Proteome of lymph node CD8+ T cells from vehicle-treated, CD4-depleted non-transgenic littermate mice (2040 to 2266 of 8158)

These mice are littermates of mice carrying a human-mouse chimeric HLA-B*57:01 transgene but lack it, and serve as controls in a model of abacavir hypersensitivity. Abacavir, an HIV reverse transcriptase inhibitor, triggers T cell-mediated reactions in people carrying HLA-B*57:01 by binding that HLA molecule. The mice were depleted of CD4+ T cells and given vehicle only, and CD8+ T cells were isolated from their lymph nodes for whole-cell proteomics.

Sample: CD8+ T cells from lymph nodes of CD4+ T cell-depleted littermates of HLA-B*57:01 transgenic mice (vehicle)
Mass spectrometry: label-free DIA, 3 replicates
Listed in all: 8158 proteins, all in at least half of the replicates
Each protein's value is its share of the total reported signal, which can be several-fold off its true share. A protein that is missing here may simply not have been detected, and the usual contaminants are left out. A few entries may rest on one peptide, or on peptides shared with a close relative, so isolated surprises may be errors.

2040. Znf22 (Zinc finger protein 22) [Q9ERU3]; 31 ppm
2041. Auh (Methylglutaconyl-CoA hydratase, mitochondrial) [Q9JLZ3]; 31 ppm
2042. Dazap1 (DAZ-associated protein 1) [Q9JII5]; 31 ppm
2043. Phf23 (PHD finger protein 23) [Q8BSN5]; 31 ppm
2044. Rfc4 (Replication factor C subunit 4) [Q99J62]; 31 ppm
2045. Derl1 (Derlin-1) [Q99J56]; 31 ppm
2046. Sgpl1 (Sphingosine-1-phosphate lyase 1) [Q8R0X7]; 31 ppm
2047. Ddx51 (ATP-dependent RNA helicase DDX51) [Q6P9R1]; 31 ppm
2048. Lrch4 (Leucine-rich repeat and calponin homology domain-containing protein 4) [Q921G6]; 31 ppm
2049. Nfs1 (Cysteine desulfurase) [Q9Z1J3]; 31 ppm
2050. Atp6v1c1 (V-type proton ATPase subunit C 1) [Q9Z1G3]; 31 ppm
2051. Krr1 (KRR1 small subunit processome component homolog) [Q8BGA5]; 31 ppm
2052. Utp18 (U3 small nucleolar RNA-associated protein 18 homolog) [Q5SSI6]; 31 ppm
2053. Nisch (Nischarin) [Q80TM9]; 31 ppm
2054. Wac (WW domain-containing adapter protein with coiled-coil) [Q924H7]; 31 ppm
2055. Vapb (Vesicle-associated membrane protein-associated protein B) [Q9QY76]; 31 ppm
2056. Kpna6 (Importin subunit alpha-7) [O35345]; 31 ppm
2057. Polr2e (DNA-directed RNA polymerases I, II, and III subunit RPABC1) [Q80UW8]; 31 ppm
2058. Gsto1 (Glutathione S-transferase omega-1) [O09131]; 31 ppm
2059. Uba3 (NEDD8-activating enzyme E1 catalytic subunit) [Q8C878]; 31 ppm
2060. Sympk (Symplekin) [Q80X82]; 31 ppm
2061. Lman1 (Protein ERGIC-53) [Q9D0F3]; 31 ppm
2062. Uchl3 (Ubiquitin carboxyl-terminal hydrolase isozyme L3) [Q9JKB1]; 31 ppm
2063. Ifit1 (Antiviral innate immune response effector IFIT1) [Q64282]; 31 ppm
2064. Ap2m1 (AP-2 complex subunit mu) [P84091]; 31 ppm
2065. Dhx8 (ATP-dependent RNA helicase DHX8) [A2A4P0]; 31 ppm
2066. Casd1 (N-acetylneuraminate (7)9-O-acetyltransferase) [Q7TN73]; 31 ppm
2067. Gimap3 (GTPase IMAP family member 3) [Q99MI6]; 31 ppm
2068. Cdc16 (Cell division cycle protein 16 homolog) [Q8R349]; 31 ppm
2069. Creb1 (Cyclic AMP-responsive element-binding protein 1) [Q01147]; 31 ppm
2070. Mrpl9 (Large ribosomal subunit protein bL9m) [Q99N94]; 31 ppm
2071. Ppp6r1 (Serine/threonine-protein phosphatase 6 regulatory subunit 1) [Q7TSI3]; 31 ppm
2072. Sirt7 (NAD-dependent protein deacetylase sirtuin-7) [Q8BKJ9]; 31 ppm
2073. Faf2 (FAS-associated factor 2) [Q3TDN2]; 31 ppm
2074. Cenpv (Centromere protein V) [Q9CXS4]; 31 ppm
2075. Tp53rkb (EKC/KEOPS complex subunit Tp53rkb) [Q99PW4]; 31 ppm
2076. Ap1g1 (AP-1 complex subunit gamma-1) [P22892]; 31 ppm
2077. Ecsit (Evolutionarily conserved signaling intermediate in Toll pathway, mitochondrial) [Q9QZH6]; 30 ppm
2078. Aip (AH receptor-interacting protein) [O08915]; 30 ppm
2079. Akt2 (RAC-beta serine/threonine-protein kinase) [Q60823]; 30 ppm
2080. Hmgn5 (High mobility group nucleosome-binding domain-containing protein 5) [Q9JL35]; 30 ppm
2081. Hagh (Hydroxyacylglutathione hydrolase, mitochondrial) [Q99KB8]; 30 ppm
2082. Ero1a (ERO1-like protein alpha) [Q8R180]; 30 ppm
2083. Gnl2 (Nucleolar GTP-binding protein 2) [Q99LH1]; 30 ppm
2084. Dhfr (Dihydrofolate reductase) [P00375]; 30 ppm
2085. Gabpa (GA-binding protein alpha chain) [Q00422]; 30 ppm
2086. Jade2 (E3 ubiquitin-protein ligase Jade-2) [Q6ZQF7]; 30 ppm
2087. Sbf1 (Myotubularin-related protein 5) [Q6ZPE2]; 30 ppm
2088. H2bc9/H2bc4 (Histone H2B type 1-H) [Q64478]; 30 ppm
2089. Tars2 (Threonine--tRNA ligase, mitochondrial) [Q3UQ84]; 30 ppm
2090. Atp6v1g1 (V-type proton ATPase subunit G 1) [Q9CR51]; 30 ppm
2091. Cnot10 (CCR4-NOT transcription complex subunit 10) [Q8BH15]; 30 ppm
2092. Eps15 (Epidermal growth factor receptor substrate 15) [P42567]; 30 ppm
2093. Pde12 (2',5'-phosphodiesterase 12) [Q3TIU4]; 30 ppm
2094. Tubg1 (Tubulin gamma-1 chain) [P83887]; 30 ppm
2095. Chchd2 (Coiled-coil-helix-coiled-coil-helix domain-containing protein 2) [Q9D1L0]; 30 ppm
2096. Alyref (THO complex subunit 4) [O08583]; 30 ppm
2097. Iba57 (Iron-sulfur cluster assembly factor IBA57, mitochondrial) [Q8CAK1]; 30 ppm
2098. Osbp (Oxysterol-binding protein 1) [Q3B7Z2]; 30 ppm
2099. Rabep2 (Rab GTPase-binding effector protein 2) [Q91WG2]; 30 ppm
2100. Ccdc124 (Coiled-coil domain-containing protein 124) [Q9D8X2]; 30 ppm
2101. Calu (Calumenin) [O35887]; 30 ppm
2102. Mettl16 (RNA N(6)-adenosine-methyltransferase METTL16) [Q9CQG2]; 30 ppm
2103. Ric8a (Chaperone Ric-8A) [Q3TIR3]; 30 ppm
2104. Riox2 (Ribosomal oxygenase 2) [Q8CD15]; 30 ppm
2105. Arhgef18 (Rho guanine nucleotide exchange factor 18) [Q6P9R4]; 30 ppm
2106. Rnf40 (E3 ubiquitin-protein ligase BRE1B) [Q3U319]; 30 ppm
2107. Atp1b3 (Sodium/potassium-transporting ATPase subunit beta-3) [P97370]; 30 ppm
2108. Lrrc7 (Leucine-rich repeat-containing protein 7) [Q80TE7]; 30 ppm
2109. Slc12a7 (Solute carrier family 12 member 7) [Q9WVL3]; 30 ppm
2110. Skic2 (Superkiller complex protein 2) [Q6NZR5]; 30 ppm
2111. Elf2 (ETS-related transcription factor Elf-2) [Q9JHC9]; 30 ppm
2112. Mink1 (Misshapen-like kinase 1) [Q9JM52]; 30 ppm
2113. Crnkl1 (Crooked neck-like protein 1) [P63154]; 30 ppm
2114. Ufd1 (Ubiquitin recognition factor in ER-associated degradation protein 1) [P70362]; 30 ppm
2115. Ints12 (Integrator complex subunit 12) [Q9D168]; 30 ppm
2116. Slc25a13 (Electrogenic aspartate/glutamate antiporter SLC25A13, mitochondrial) [Q9QXX4]; 30 ppm
2117. Rock1 (Rho-associated protein kinase 1) [P70335]; 30 ppm
2118. Pgm3 (Phosphoacetylglucosamine mutase) [Q9CYR6]; 30 ppm
2119. Snx27 (Sorting nexin-27) [Q3UHD6]; 30 ppm
2120. Sugp1 (SURP and G-patch domain-containing protein 1) [Q8CH02]; 30 ppm
2121. Elac2 (Zinc phosphodiesterase ELAC protein 2) [Q80Y81]; 30 ppm
2122. Xab2 (Pre-mRNA-splicing factor SYF1) [Q9DCD2]; 30 ppm
2123. Mrpl23 (Large ribosomal subunit protein uL23m) [O35972]; 30 ppm
2124. Slfn9 (Schlafen family member 9) [B1ARD6]; 30 ppm
2125. Ppcs (Phosphopantothenate--cysteine ligase) [Q8VDG5]; 30 ppm
2126. Brd3 (Bromodomain-containing protein 3) [Q8K2F0]; 29 ppm
2127. Hemk2 (Methyltransferase HEMK2) [Q6SKR2]; 29 ppm
2128. Nup188 (Nucleoporin NUP188) [Q6ZQH8]; 29 ppm
2129. Dbr1 (Lariat debranching enzyme) [Q923B1]; 29 ppm
2130. Brd4 (Bromodomain-containing protein 4) [Q9ESU6]; 29 ppm
2131. Cdc73 (Parafibromin) [Q8JZM7]; 29 ppm
2132. Ctbp1 (C-terminal-binding protein 1) [O88712]; 29 ppm
2133. Smarcc1 (SWI/SNF complex subunit SMARCC1) [P97496]; 29 ppm
2134. Arf4 (ADP-ribosylation factor 4) [P61750]; 29 ppm
2135. Mrps23 (Small ribosomal subunit protein mS23) [Q8VE22]; 29 ppm
2136. Kdm2a (Lysine-specific demethylase 2A) [P59997]; 29 ppm
2137. Nxf1 (Nuclear RNA export factor 1) [Q99JX7]; 29 ppm
2138. Lims1 (LIM and senescent cell antigen-like-containing domain protein 1) [Q99JW4]; 29 ppm
2139. Cutc (Copper homeostasis protein cutC homolog) [Q9D8X1]; 29 ppm
2140. Msh2 (DNA mismatch repair protein Msh2) [P43247]; 29 ppm
2141. Morc3 (MORC family CW-type zinc finger protein 3) [F7BJB9]; 29 ppm
2142. Sec62 (Translocation protein SEC62) [Q8BU14]; 29 ppm
2143. Nomo1 (BOS complex subunit NOMO1) [Q6GQT9]; 29 ppm
2144. Ntan1 (Protein N-terminal asparagine amidohydrolase) [Q64311]; 29 ppm
2145. Ccdc102a (Coiled-coil domain-containing protein 102A) [Q3TMW1]; 29 ppm
2146. Mrpl22 (Large ribosomal subunit protein uL22m) [Q8BU88]; 29 ppm
2147. Mak16 (Protein MAK16 homolog) [Q8BGS0]; 29 ppm
2148. Snu13 (NHP2-like protein 1) [Q9D0T1]; 29 ppm
2149. Cpsf1 (Cleavage and polyadenylation specificity factor subunit 1) [Q9EPU4]; 29 ppm
2150. Gfpt1 (Glutamine--fructose-6-phosphate aminotransferase [isomerizing] 1) [P47856]; 29 ppm
2151. Tbcc (Tubulin-specific chaperone C) [Q8VCN9]; 29 ppm
2152. Dpp9 (Dipeptidyl peptidase 9) [Q8BVG4]; 29 ppm
2153. Ccdc88b (Coiled-coil domain-containing protein 88B) [Q4QRL3]; 29 ppm
2154. Prpf38b (Pre-mRNA-splicing factor 38B) [Q80SY5]; 29 ppm
2155. Cnpy4 (Protein canopy homolog 4) [Q8BQ47]; 29 ppm
2156. Lrba (Lipopolysaccharide-responsive and beige-like anchor protein) [Q9ESE1]; 29 ppm
2157. Ctdp1 (RNA polymerase II subunit A C-terminal domain phosphatase) [Q7TSG2]; 29 ppm
2158. Aqr (RNA helicase aquarius) [Q8CFQ3]; 29 ppm
2159. Utp4 (U3 small nucleolar RNA-associated protein 4 homolog) [Q8R2N2]; 29 ppm
2160. Acss2 (Acetyl-coenzyme A synthetase, cytoplasmic) [Q9QXG4]; 29 ppm
2161. Parvg (Gamma-parvin) [Q9ERD8]; 29 ppm
2162. Kdsr (3-ketodihydrosphingosine reductase) [Q6GV12]; 29 ppm
2163. Wdr37 (WD repeat-containing protein 37) [Q8CBE3]; 29 ppm
2164. Bcl11b (B-cell lymphoma/leukemia 11B) [Q99PV8]; 29 ppm
2165. Rfx5 (DNA-binding protein Rfx5) [Q9JL61]; 29 ppm
2166. Rnf126 (E3 ubiquitin-protein ligase RNF126) [Q91YL2]; 29 ppm
2167. Dhrs1 (Dehydrogenase/reductase SDR family member 1) [Q99L04]; 29 ppm
2168. Btf3 (Transcription factor BTF3) [Q64152]; 28 ppm
2169. Sar1a (Small COPII coat GTPase SAR1A) [P36536]; 28 ppm
2170. Dctn3 (Dynactin subunit 3) [Q9Z0Y1]; 28 ppm
2171. Stxbp2 (Syntaxin-binding protein 2) [Q64324]; 28 ppm
2172. Brcc3 (Lys-63-specific deubiquitinase BRCC36) [P46737]; 28 ppm
2173. Gstk1 (Glutathione S-transferase kappa 1) [Q9DCM2]; 28 ppm
2174. Wdr4 (tRNA (guanine-N(7)-)-methyltransferase non-catalytic subunit WDR4) [Q9EP82]; 28 ppm
2175. Adam10 (Disintegrin and metalloproteinase domain-containing protein 10) [O35598]; 28 ppm
2176. Rab5b (Ras-related protein Rab-5B) [P61021]; 28 ppm
2177. Mix23 (Protein MIX23) [Q8R3Q6]; 28 ppm
2178. Pcnp (PEST proteolytic signal-containing nuclear protein) [Q6P8I4]; 28 ppm
2179. Acp6 (Lysophosphatidic acid phosphatase type 6) [Q8BP40]; 28 ppm
2180. Rpe (Ribulose-phosphate 3-epimerase) [Q8VEE0]; 28 ppm
2181. Ptprs (Receptor-type tyrosine-protein phosphatase S) [B0V2N1]; 28 ppm
2182. Gfm1 (Elongation factor G, mitochondrial) [Q8K0D5]; 28 ppm
2183. Ubxn7 (UBX domain-containing protein 7) [Q6P5G6]; 28 ppm
2184. Ntaq1 (Protein N-terminal glutamine amidohydrolase) [Q80WB5]; 28 ppm
2185. Atox1 (Copper transport protein ATOX1) [O08997]; 28 ppm
2186. Nopchap1 (NOP protein chaperone 1) [Q9CX66]; 28 ppm
2187. Ptpn12 (Tyrosine-protein phosphatase non-receptor type 12) [P35831]; 28 ppm
2188. Cul4b (Cullin-4B) [A2A432]; 28 ppm
2189. Ecpas (Proteasome adapter and scaffold protein ECM29) [Q6PDI5]; 28 ppm
2190. Elp3 (Elongator complex protein 3) [Q9CZX0]; 28 ppm
2191. Trappc1 (Trafficking protein particle complex subunit 1) [Q5NCF2]; 28 ppm
2192. Phf6 (PHD finger protein 6) [Q9D4J7]; 28 ppm
2193. Rxrb (Retinoic acid receptor RXR-beta) [P28704]; 28 ppm
2194. Wdr3 (WD repeat-containing protein 3) [Q8BHB4]; 28 ppm
2195. Cbr4 (3-oxoacyl-[acyl-carrier-protein] reductase) [Q91VT4]; 28 ppm
2196. Gtf3c1 (General transcription factor 3C polypeptide 1) [Q8K284]; 28 ppm
2197. Ccdc22 (Coiled-coil domain-containing protein 22) [Q9JIG7]; 28 ppm
2198. Dhcr7 (7-dehydrocholesterol reductase) [O88455]; 28 ppm
2199. Bcl7b (B-cell CLL/lymphoma 7 protein family member B) [Q921K9]; 28 ppm
2200. Gstm1 (Glutathione S-transferase Mu 1) [P10649]; 28 ppm
2201. Dctn4 (Dynactin subunit 4) [Q8CBY8]; 28 ppm
2202. Cmtr1 (Cap-specific mRNA (nucleoside-2'-O-)-methyltransferase 1) [Q9DBC3]; 28 ppm
2203. Znf574 (Zinc finger protein 574) [Q8BY46]; 28 ppm
2204. Plek (Pleckstrin) [Q9JHK5]; 28 ppm
2205. Aldh1b1 (Aldehyde dehydrogenase X, mitochondrial) [Q9CZS1]; 28 ppm
2206. Ccl5 (C-C motif chemokine 5) [P30882]; 28 ppm
2207. Tram1 (Translocating chain-associated membrane protein 1) [Q91V04]; 28 ppm
2208. Rps6ka1 (Ribosomal protein S6 kinase alpha-1) [P18653]; 28 ppm
2209. Amy1 (Alpha-amylase 1) [P00687]; 28 ppm
2210. Dctn5 (Dynactin subunit 5) [Q9QZB9]; 28 ppm
2211. Uba6 (Ubiquitin-like modifier-activating enzyme 6) [Q8C7R4]; 28 ppm
2212. Polr2g (DNA-directed RNA polymerase II subunit RPB7) [P62488]; 28 ppm
2213. Mrpl39 (Large ribosomal subunit protein mL39) [Q9JKF7]; 28 ppm
2214. Rdh14 (Retinol dehydrogenase 14) [Q9ERI6]; 28 ppm
2215. Taf5 (Transcription initiation factor TFIID subunit 5) [Q8C092]; 28 ppm
2216. Acaca (Acetyl-CoA carboxylase 1) [Q5SWU9]; 28 ppm
2217. Vars2 (Valine--tRNA ligase, mitochondrial) [Q3U2A8]; 28 ppm
2218. Abhd16a (Phosphatidylserine lipase ABHD16A) [Q9Z1Q2]; 28 ppm
2219. Rap1gds1 (Rap1 GTPase-GDP dissociation stimulator 1) [E9Q912]; 28 ppm
2220. Tamm41 (Phosphatidate cytidylyltransferase, mitochondrial) [Q3TUH1]; 28 ppm
2221. Pcyox1 (Prenylcysteine oxidase 1) [Q9CQF9]; 28 ppm
2222. Dgkz (Diacylglycerol kinase zeta) [Q80UP3]; 28 ppm
2223. Trp53i11 (Tumor protein p53-inducible protein 11) [Q4QQM4]; 28 ppm
2224. Prpsap2 (Phosphoribosyl pyrophosphate synthase-associated protein 2) [Q8R574]; 28 ppm
2225. Xpc (DNA repair protein complementing XP-C cells homolog) [P51612]; 28 ppm
2226. Celf1 (CUGBP Elav-like family member 1) [P28659]; 28 ppm
2227. Acad8 (Isobutyryl-CoA dehydrogenase, mitochondrial) [Q9D7B6]; 28 ppm
2228. Suz12 (Polycomb protein Suz12) [Q80U70]; 28 ppm
2229. Ctps2 (CTP synthase 2) [P70303]; 28 ppm
2230. Araf (Serine/threonine-protein kinase A-Raf) [P04627]; 28 ppm
2231. U2af1 (Splicing factor U2AF 35 kDa subunit) [Q9D883]; 28 ppm
2232. Gtpbp1 (GTP-binding protein 1) [O08582]; 28 ppm
2233. Ptgr3 (Prostaglandin reductase-3) [Q8BGC4]; 28 ppm
2234. Epx (Eosinophil peroxidase) [P49290]; 28 ppm
2235. Sco1 (Protein SCO1 homolog, mitochondrial) [Q5SUC9]; 28 ppm
2236. Nol8 (Nucleolar protein 8) [Q3UHX0]; 28 ppm
2237. Impdh1 (Inosine-5'-monophosphate dehydrogenase 1) [P50096]; 28 ppm
2238. Rexo4 (RNA exonuclease 4) [Q6PAQ4]; 28 ppm
2239. Ccm2 (Cerebral cavernous malformations protein 2 homolog) [Q8K2Y9]; 27 ppm
2240. Atp6v1d (V-type proton ATPase subunit D) [P57746]; 27 ppm
2241. Ddx50 (ATP-dependent RNA helicase DDX50) [Q99MJ9]; 27 ppm
2242. FAM120A (Constitutive coactivator of PPAR-gamma-like protein 1) [Q6A0A9]; 27 ppm
2243. Setd1a (Histone-lysine N-methyltransferase SETD1A) [E9PYH6]; 27 ppm
2244. Rad50 (DNA repair protein RAD50) [P70388]; 27 ppm
2245. Cd74 (H-2 class II histocompatibility antigen gamma chain) [P04441]; 27 ppm
2246. Mto1 (5-taurinomethyluridine-[tRNA] synthase subunit MTO1, mitochondrial) [Q923Z3]; 27 ppm
2247. Arl2 (ADP-ribosylation factor-like protein 2) [Q9D0J4]; 27 ppm
2248. Pnpt1 (Polyribonucleotide nucleotidyltransferase 1, mitochondrial) [Q8K1R3]; 27 ppm
2249. Ints6 (Integrator complex subunit 6) [Q6PCM2]; 27 ppm
2250. Psmb9 (Proteasome subunit beta type-9) [P28076]; 27 ppm
2251. Bcl2 (Apoptosis regulator Bcl-2) [P10417]; 27 ppm
2252. Nfatc1 (Nuclear factor of activated T-cells, cytoplasmic 1) [O88942]; 27 ppm
2253. Fam50a (Protein FAM50A) [Q9WV03]; 27 ppm
2254. Unc13d (Protein unc-13 homolog D) [B2RUP2]; 27 ppm
2255. Pin4 (Peptidyl-prolyl cis-trans isomerase NIMA-interacting 4) [Q9CWW6]; 27 ppm
2256. Chd2 (Chromodomain-helicase-DNA-binding protein 2) [E9PZM4]; 27 ppm
2257. Ubr4 (E3 ubiquitin-protein ligase UBR4) [A2AN08]; 27 ppm
2258. Poc1b (POC1 centriolar protein homolog B) [Q8BHD1]; 27 ppm
2259. Ap3b1 (AP-3 complex subunit beta-1) [Q9Z1T1]; 27 ppm
2260. Gak (Cyclin-G-associated kinase) [Q99KY4]; 27 ppm
2261. Ubac2 (Ubiquitin-associated domain-containing protein 2) [Q8R1K1]; 27 ppm
2262. Cpne3 (Copine-3) [Q8BT60]; 27 ppm
2263. Tasor (Protein TASOR) [Q69ZR9]; 27 ppm
2264. Nr3c1 (Glucocorticoid receptor) [P06537]; 27 ppm
2265. Smad3 (Mothers against decapentaplegic homolog 3) [Q8BUN5]; 27 ppm
2266. Spag7 (Sperm-associated antigen 7) [Q7TNE3]; 27 ppm